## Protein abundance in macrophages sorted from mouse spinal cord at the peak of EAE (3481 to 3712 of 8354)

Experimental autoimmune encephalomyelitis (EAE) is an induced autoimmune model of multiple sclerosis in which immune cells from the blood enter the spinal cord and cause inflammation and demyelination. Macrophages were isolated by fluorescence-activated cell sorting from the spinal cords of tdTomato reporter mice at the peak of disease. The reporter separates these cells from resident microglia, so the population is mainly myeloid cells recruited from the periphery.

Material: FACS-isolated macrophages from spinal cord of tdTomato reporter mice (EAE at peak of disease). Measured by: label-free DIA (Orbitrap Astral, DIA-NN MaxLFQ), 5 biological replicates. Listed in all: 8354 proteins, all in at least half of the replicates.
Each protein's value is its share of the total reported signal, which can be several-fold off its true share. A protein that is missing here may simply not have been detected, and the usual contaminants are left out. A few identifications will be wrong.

Rank	Gene	Protein id	Protein name	Share (ppm)	Found in
3481	Tsg101	Q61187	Tumor susceptibility gene 101 protein	17	5/5
3482	Golph3l	Q8R088	Golgi phosphoprotein 3-like	17	5/5
3483	Nop9	Q8BMC4	Nucleolar protein 9	17	5/5
3484	Epdr1	Q99M71	Mammalian ependymin-related protein 1	17	5/5
3485	Commd5	Q8R395	COMM domain-containing protein 5	17	5/5
3486	Kif1b	Q60575	Kinesin-like protein KIF1B	17	5/5
3487	Ints11	Q9CWS4	Integrator complex subunit 11	17	5/5
3488	Zw10	O54692	Centromere/kinetochore protein zw10 homolog	17	5/5
3489	Wrnip1	Q91XU0	ATPase WRNIP1	17	5/5
3490	Oard1	Q8R5F3	ADP-ribose glycohydrolase OARD1	17	5/5
3491	Snrpb2	Q9CQI7	U2 small nuclear ribonucleoprotein B''	17	5/5
3492	Bacc1	Q9DCT6	BPTF-associated chromatin complex component 1	17	5/5
3493	Fbxw8	Q8BIA4	F-box/WD repeat-containing protein 8	17	3/5
3494	Mtx2	O88441	Metaxin-2	17	5/5
3495	Pqbp1	Q91VJ5	Polyglutamine-binding protein 1	17	5/5
3496	Trir	Q9D735	Telomerase RNA component interacting RNase	17	5/5
3497	Bag5	Q8CI32	BAG family molecular chaperone regulator 5	17	5/5
3498	Plbd2	Q3TCN2	Putative phospholipase B-like 2	17	5/5
3499	Nip7	Q9CXK8	60S ribosome subunit biogenesis protein NIP7 homolog	17	5/5
3500	Kiaa2013	Q91X21	Uncharacterized protein KIAA2013	17	5/5
3501	Slc25a16	Q8C0K5	Solute carrier family 25 member 16	17	5/5
3502	Kcnab2	P62482	Voltage-gated potassium channel subunit beta-2	17	5/5
3503	Lsm4	Q9QXA5	U6 snRNA-associated Sm-like protein LSm4	17	5/5
3504	Cenpo	Q8K015	Centromere protein O	17	5/5
3505	Fam241a	Q9CZL2	Uncharacterized protein FAM241A	17	5/5
3506	Elovl5	Q8BHI7	Very long chain fatty acid elongase 5	17	5/5
3507	Zfyve26	Q5DU37	Zinc finger FYVE domain-containing protein 26	17	5/5
3508	Fn3krp	Q8K274	Ketosamine-3-kinase	17	5/5
3509	Aldh7a1	Q9DBF1	Alpha-aminoadipic semialdehyde dehydrogenase	17	5/5
3510	Arih2	Q9Z1K6	E3 ubiquitin-protein ligase ARIH2	17	5/5
3511	Tsr1	Q5SWD9	Pre-rRNA-processing protein TSR1 homolog	17	5/5
3512	L3mbtl2	P59178	Lethal(3)malignant brain tumor-like protein 2	17	5/5
3513	Ap3s2	Q8BSZ2	AP-3 complex subunit sigma-2	17	5/5
3514	Eif4e2	Q8BMB3	Eukaryotic translation initiation factor 4E type 2	17	5/5
3515	Pwp1	Q99LL5	Periodic tryptophan protein 1 homolog	17	5/5
3516	Lypla2	Q9WTL7	Acyl-protein thioesterase 2	17	5/5
3517	Gatd1	Q8BFQ8	Glutamine amidotransferase-like class 1 domain-containing protein 1	17	5/5
3518	Ube2r2	Q6ZWZ2	Ubiquitin-conjugating enzyme E2 R2	17	5/5
3519	Dync1i1	O88485	Cytoplasmic dynein 1 intermediate chain 1	17	3/5
3520	Tmem167a	Q9CR64	Protein kish-A	17	5/5
3521	Cyp4v2	Q9DBW0	Cytochrome P450 4V2	17	5/5
3522	Git1	Q68FF6	ARF GTPase-activating protein GIT1	17	5/5
3523	Agpat1	O35083	1-acyl-sn-glycerol-3-phosphate acyltransferase alpha	17	5/5
3524	Ddx24	Q9ESV0	ATP-dependent RNA helicase DDX24	17	5/5
3525	Hmbs	P22907	Porphobilinogen deaminase	17	5/5
3526	Cntrl	A2AL36	Centriolin	17	5/5
3527	Stk3	Q9JI10	Serine/threonine-protein kinase 3	17	5/5
3528	Tom1	O88746	Target of Myb1 membrane trafficking protein	17	5/5
3529	Plrg1	Q922V4	Pleiotropic regulator 1	17	5/5
3530	Cox15	Q8BJ03	Heme A synthase COX15	17	5/5
3531	Spata13	Q5DU57	Spermatogenesis-associated protein 13	17	5/5
3532	Timm29	Q8BGX2	Mitochondrial import inner membrane translocase subunit Tim29	17	5/5
3533	Pisd	Q8BSF4	Phosphatidylserine decarboxylase proenzyme, mitochondrial	17	5/5
3534	Cxcr4	P70658	C-X-C chemokine receptor type 4	17	5/5
3535	Stn1	Q8K2X3	CST complex subunit STN1	17	5/5
3536	Ptcd3	Q14C51	Small ribosomal subunit protein mS39	17	5/5
3537	Zswim8	Q3UHH1	Zinc finger SWIM domain-containing protein 8	17	5/5
3538	Hspa1b/Hspa1a	P17879	Heat shock 70 kDa protein 1B	17	5/5
3539	Cryzl2	Q3UNZ8	Quinone oxidoreductase-like protein 2	17	5/5
3540	Parp10	Q8CIE4	Protein mono-ADP-ribosyltransferase PARP10	17	5/5
3541	Exoc6b	A6H5Z3	Exocyst complex component 6B	17	5/5
3542	Ptpro	E9Q612	Receptor-type tyrosine-protein phosphatase O	17	5/5
3543	Aspscr1	Q8VBT9	Tether containing UBX domain for GLUT4	17	5/5
3544	Pigu	Q8K358	GPI-anchor transamidase component PIGU	17	5/5
3545	App	P12023	Amyloid-beta precursor protein	17	5/5
3546	Lnpk	Q7TQ95	Endoplasmic reticulum junction formation protein lunapark	16	5/5
3547	Gnl3	Q8CI11	Guanine nucleotide-binding protein-like 3	16	5/5
3548	Nck1	Q99M51	SH2/SH3 adapter protein Nck1	16	5/5
3549	Tcf25	Q8R3L2	Ribosome quality control complex subunit TCF25	16	5/5
3550	Prune1	Q8BIW1	Exopolyphosphatase PRUNE1	16	5/5
3551	Bsdc1	Q80Y55	BSD domain-containing protein 1	16	5/5
3552	Trip13	Q3UA06	Pachytene checkpoint protein 2 homolog	16	5/5
3553	Acy1	Q99JW2	Aminoacylase-1	16	5/5
3554	Uckl1	Q91YL3	Uridine-cytidine kinase-like 1	16	5/5
3555	Ep300	B2RWS6	Histone acetyltransferase p300	16	5/5
3556	Suds3	Q8BR65	Sin3 histone deacetylase corepressor complex component SDS3	16	5/5
3557	Ubxn4	Q8VCH8	UBX domain-containing protein 4	16	5/5
3558	Lamtor5	Q9D1L9	Ragulator complex protein LAMTOR5	16	5/5
3559	Slc27a1	Q60714	Long-chain fatty acid transport protein 1	16	5/5
3560	Tex10	Q3URQ0	Testis-expressed protein 10	16	5/5
3561	Gmds	Q8K0C9	GDP-mannose 4,6 dehydratase	16	5/5
3562	Actr1b	Q8R5C5	Beta-centractin	16	5/5
3563	Tbck	Q8BM85	TBC domain-containing protein kinase-like protein	16	5/5
3564	Ifi35	Q9D8C4	Interferon-induced 35 kDa protein homolog	16	5/5
3565	Mad1l1	Q9WTX8	Mitotic spindle assembly checkpoint protein MAD1	16	5/5
3566	Cdk1	P11440	Cyclin-dependent kinase 1	16	5/5
3567	Nptn	P97300	Neuroplastin	16	5/5
3568	Tp53rkb	Q99PW4	EKC/KEOPS complex subunit Tp53rkb	16	5/5
3569	Nol11	Q8BJW5	Nucleolar protein 11	16	5/5
3570	Cnot11	Q9CWN7	CCR4-NOT transcription complex subunit 11	16	5/5
3571	Tor1aip2	Q8BYU6	Torsin-1A-interacting protein 2	16	5/5
3572	Cenpv	Q9CXS4	Centromere protein V	16	5/5
3573	Ssr2	Q9CPW5	Translocon-associated protein subunit beta	16	5/5
3574	Wdr44	Q6NVE8	WD repeat-containing protein 44	16	5/5
3575	Elp2	Q91WG4	Elongator complex protein 2	16	5/5
3576	Tmcc3	Q8R310	Transmembrane and coiled-coil domain protein 3	16	5/5
3577	Trim34a	Q99PP6	E3 ubiquitin-protein ligase TRIM34A	16	5/5
3578	Nf1	Q04690	Neurofibromin	16	5/5
3579	Fgd3	O88842	FYVE, RhoGEF and PH domain-containing protein 3	16	5/5
3580	Tbp	P29037	TATA-box-binding protein	16	5/5
3581	Sos2	Q02384	Son of sevenless homolog 2	16	5/5
3582	Pitpnm1	O35954	Membrane-associated phosphatidylinositol transfer protein 1	16	5/5
3583	Pex11b	Q9Z210	Peroxisomal membrane protein 11B	16	5/5
3584	Eloa	Q8CB77	Elongin-A	16	5/5
3585	Creb1	Q01147	Cyclic AMP-responsive element-binding protein 1	16	5/5
3586	Gtf3c4	Q8BMQ2	General transcription factor 3C polypeptide 4	16	5/5
3587	Mrpl18	Q9CQL5	Large ribosomal subunit protein uL18m	16	5/5
3588	Srbd1	Q497V5	S1 RNA-binding domain-containing protein 1	16	5/5
3589	Tspan14	Q8QZY6	Tetraspanin-14	16	5/5
3590	Dgat1	Q9Z2A7	Diacylglycerol O-acyltransferase 1	16	5/5
3591	Arfgap1	Q9EPJ9	ADP-ribosylation factor GTPase-activating protein 1	16	5/5
3592	Gipc1	Q9Z0G0	PDZ domain-containing protein GIPC1	16	5/5
3593	Kdm2a	P59997	Lysine-specific demethylase 2A	16	5/5
3594	Commd1	Q8K4M5	COMM domain-containing protein 1	16	5/5
3595	Bcas3	Q8CCN5	BCAS3 microtubule associated cell migration factor	16	5/5
3596	Znf800	Q0VEE6	Zinc finger protein 800	16	5/5
3597	Fam91a1	Q3UVG3	Protein FAM91A1	16	5/5
3598	Dnase2	P56542	Deoxyribonuclease-2-alpha	16	5/5
3599	Plxna1	P70206	Plexin-A1	16	5/5
3600	Itpr2	Q9Z329	Inositol 1,4,5-trisphosphate-gated calcium channel ITPR2	16	5/5
3601	Cd40	P27512	Tumor necrosis factor receptor superfamily member 5	16	5/5
3602	Paip1	Q8VE62	Polyadenylate-binding protein-interacting protein 1	16	5/5
3603	Casp4	P70343	Caspase-4	16	5/5
3604	Ppp3r1	Q63810	Calcineurin subunit B type 1	16	5/5
3605	Nup85	Q8R480	Nuclear pore complex protein Nup85	16	5/5
3606	Ccnl1	Q52KE7	Cyclin-L1	16	5/5
3607	Snx10	Q9CWT3	Sorting nexin-10	16	5/5
3608	Max	P28574	Protein max	16	5/5
3609	Peds1	Q99LQ7	Plasmanylethanolamine desaturase 1	16	5/5
3610	Mrps5	Q99N87	Small ribosomal subunit protein uS5m	16	5/5
3611	Septin10	Q8C650	Septin-10	16	5/5
3612	Macroh2a2	Q8CCK0	Core histone macro-H2A.2	16	5/5
3613	Alg2	Q9DBE8	Alpha-1,3/1,6-mannosyltransferase ALG2	16	5/5
3614	Casp9	Q8C3Q9	Caspase-9	16	5/5
3615	Rasal3	Q8C2K5	RAS protein activator like-3	16	5/5
3616	Synj2bp	Q9D6K5	Synaptojanin-2-binding protein	16	5/5
3617	Runx3	Q64131	Runt-related transcription factor 3	16	5/5
3618	Sik3	Q6P4S6	Serine/threonine-protein kinase SIK3	16	5/5
3619	Mta1	Q8K4B0	Metastasis-associated protein MTA1	16	5/5
3620	Agpat3	Q9D517	1-acyl-sn-glycerol-3-phosphate acyltransferase gamma	16	5/5
3621	Otud4	B2RRE7	OTU domain-containing protein 4	16	5/5
3622	Chmp1a	Q921W0	Charged multivesicular body protein 1a	16	5/5
3623	Kif3b	Q61771	Kinesin-like protein KIF3B	16	5/5
3624	Chm	Q9QXG2	Rab proteins geranylgeranyltransferase component A 1	16	5/5
3625	Ghdc	Q99J23	GH3 domain-containing protein	16	5/5
3626	Rtf2	Q99K95	Replication termination factor 2	16	5/5
3627	Ado	Q6PDY2	2-aminoethanethiol dioxygenase	16	5/5
3628	Bloc1s2	Q9CWG9	Biogenesis of lysosome-related organelles complex 1 subunit 2	16	5/5
3629	Mtmr3	Q8K296	Phosphatidylinositol-3,5-bisphosphate 3-phosphatase MTMR3	16	5/5
3630	Cox20	Q9D7J4	Cytochrome c oxidase assembly protein COX20, mitochondrial	16	5/5
3631	Msmo1	Q9CRA4	Methylsterol monooxygenase 1	16	5/5
3632	Mmut	P16332	Methylmalonyl-CoA mutase, mitochondrial	16	5/5
3633	Trrap	Q80YV3	Transformation/transcription domain-associated protein	16	5/5
3634	Ciao2a	Q9DCL2	Cytosolic iron-sulfur assembly component 2A	16	5/5
3635	Mrpl9	Q99N94	Large ribosomal subunit protein bL9m	16	5/5
3636	Smg1	Q8BKX6	Serine/threonine-protein kinase SMG1	16	5/5
3637	Bnip3l	Q9Z2F7	BCL2/adenovirus E1B 19 kDa protein-interacting protein 3-like	16	5/5
3638	Tdrd7	Q8K1H1	Tudor domain-containing protein 7	15	5/5
3639	Gga2	Q6P5E6	ADP-ribosylation factor-binding protein GGA2	15	5/5
3640	Opa3	Q505D7	Optic atrophy 3 protein homolog	15	5/5
3641	Cd101	A8E0Y8	Immunoglobulin superfamily member 2	15	5/5
3642	Sbno2	Q7TNB8	Protein strawberry notch homolog 2	15	5/5
3643	Dennd4c	A6H8H2	DENN domain-containing protein 4C	15	5/5
3644	Tomm20	Q9DCC8	Mitochondrial import receptor subunit TOM20 homolog	15	5/5
3645	Irf4	Q64287	Interferon regulatory factor 4	15	5/5
3646	Mki67	E9PVX6	Proliferation marker protein Ki-67	15	5/5
3647	Gpr108	Q91WD0	Protein GPR108	15	5/5
3648	Mtr	A6H5Y3	Methionine synthase	15	5/5
3649	Pgrmc1	O55022	Membrane-associated progesterone receptor component 1	15	5/5
3650	Eps8	Q08509	Epidermal growth factor receptor kinase substrate 8	15	5/5
3651	Vma22	Q8VE99	Vacuolar ATPase assembly protein VMA22	15	5/5
3652	Q80WR5	Q80WR5	UPF0688 protein C1orf174 homolog	15	5/5
3653	Rars2	Q3U186	Probable arginine--tRNA ligase, mitochondrial	15	5/5
3654	Gtf2a1	Q99PM3	Transcription initiation factor IIA subunit 1	15	5/5
3655	Rtn1	Q8K0T0	Reticulon-1	15	5/5
3656	Pttg1ip	Q8R143	Pituitary tumor-transforming gene 1 protein-interacting protein	15	5/5
3657	Lclat1	Q3UN02	Lysocardiolipin acyltransferase 1	15	5/5
3658	Cyp27a1	Q9DBG1	Sterol 26-hydroxylase, mitochondrial	15	5/5
3659	Mrtfb	P59759	Myocardin-related transcription factor B	15	5/5
3660	Mknk1	O08605	MAP kinase-interacting serine/threonine-protein kinase 1	15	5/5
3661	Arhgef10l	A2AWP8	Rho guanine nucleotide exchange factor 10-like protein	15	5/5
3662	C2cd5	Q7TPS5	C2 domain-containing protein 5	15	5/5
3663	Znf512	Q69Z99	Zinc finger protein 512	15	5/5
3664	Nvl	Q9DBY8	Nuclear valosin-containing protein-like	15	5/5
3665	Itga6	Q61739	Integrin alpha-6	15	5/5
3666	Akt2	Q60823	RAC-beta serine/threonine-protein kinase	15	5/5
3667	Aldh1l1	Q8R0Y6	Cytosolic 10-formyltetrahydrofolate dehydrogenase	15	5/5
3668	Serpind1	P49182	Heparin cofactor 2	15	4/5
3669	Med1	Q925J9	Mediator of RNA polymerase II transcription subunit 1	15	5/5
3670	Alkbh5	Q3TSG4	RNA demethylase ALKBH5	15	5/5
3671	Sars2	Q9JJL8	Serine--tRNA ligase, mitochondrial	15	5/5
3672	Inpp1	P49442	Inositol polyphosphate 1-phosphatase	15	5/5
3673	Lancl1	O89112	Glutathione S-transferase LANCL1	15	5/5
3674	Cwc27	Q3TKY6	Spliceosome-associated protein CWC27 homolog	15	5/5
3675	Supv3l1	Q80YD1	ATP-dependent RNA helicase SUPV3L1, mitochondrial	15	5/5
3676	Lsg1	Q3UM18	Large subunit GTPase 1 homolog	15	5/5
3677	Q8C5K5	Q8C5K5	Uncharacterized protein CXorf38 homolog	15	5/5
3678	Slc15a4	Q91W98	Solute carrier family 15 member 4	15	5/5
3679	Rnf31	Q924T7	E3 ubiquitin-protein ligase RNF31	15	5/5
3680	Smc6	Q924W5	Structural maintenance of chromosomes protein 6	15	5/5
3681	Unc119b	Q8C4B4	Protein unc-119 homolog B	15	5/5
3682	Nsmce2	Q91VT1	E3 SUMO-protein ligase NSE2	15	5/5
3683	Cops7b	Q8BV13	COP9 signalosome complex subunit 7b	15	5/5
3684	Ccr5	P51682	C-C chemokine receptor type 5	15	5/5
3685	Use1	Q9CQ56	Vesicle transport protein USE1	15	5/5
3686	Ccdc86	Q9JJ89	Coiled-coil domain-containing protein 86	15	5/5
3687	Yif1b	Q9CX30	Protein YIF1B	15	5/5
3688	Cdk6	Q64261	Cyclin-dependent kinase 6	15	5/5
3689	Arhgap18	Q8K0Q5	Rho GTPase-activating protein 18	15	5/5
3690	Tmf1	B9EKI3	TATA element modulatory factor	15	5/5
3691	Utp15	Q8C7V3	U3 small nucleolar RNA-associated protein 15 homolog	15	5/5
3692	Bod1l	E9Q6J5	Biorientation of chromosomes in cell division protein 1-like 1	15	5/5
3693	Tbc1d10a	P58802	TBC1 domain family member 10A	15	5/5
3694	Sgk3	Q9ERE3	Serine/threonine-protein kinase Sgk3	15	5/5
3695	Ranbp10	Q6VN19	Ran-binding protein 10	15	5/5
3696	Cog7	Q3UM29	Conserved oligomeric Golgi complex subunit 7	15	5/5
3697	Rdh14	Q9ERI6	Retinol dehydrogenase 14	15	5/5
3698	Ptgfrn	Q9WV91	Prostaglandin F2 receptor negative regulator	15	5/5
3699	Pex16	Q91XC9	Peroxisomal membrane protein PEX16	15	5/5
3700	Tmem119	Q8R138	Transmembrane protein 119	15	5/5
3701	Ptpmt1	Q66GT5	Phosphatidylglycerophosphatase and protein-tyrosine phosphatase 1	15	5/5
3702	Ythdf1	P59326	YTH domain-containing family protein 1	15	5/5
3703	Rbm47	Q91WT8	RNA-binding protein 47	15	5/5
3704	Fmo5	P97872	Flavin-containing monooxygenase 5	15	5/5
3705	Rprd2	Q6NXI6	Regulation of nuclear pre-mRNA domain-containing protein 2	15	5/5
3706	Mocos	Q14CH1	Molybdenum cofactor sulfurase	15	5/5
3707	Snrnp27	Q8K194	U4/U6.U5 small nuclear ribonucleoprotein 27 kDa protein	15	5/5
3708	Fundc1	Q9DB70	FUN14 domain-containing protein 1	15	5/5
3709	Gnpat	P98192	Dihydroxyacetone phosphate acyltransferase	15	5/5
3710	Mthfr	Q9WU20	Methylenetetrahydrofolate reductase (NADPH)	15	5/5
3711	Triobp	Q99KW3	TRIO and F-actin-binding protein	15	5/5
3712	Nfrkb	Q6PIJ4	Nuclear factor related to kappa-B-binding protein	15	5/5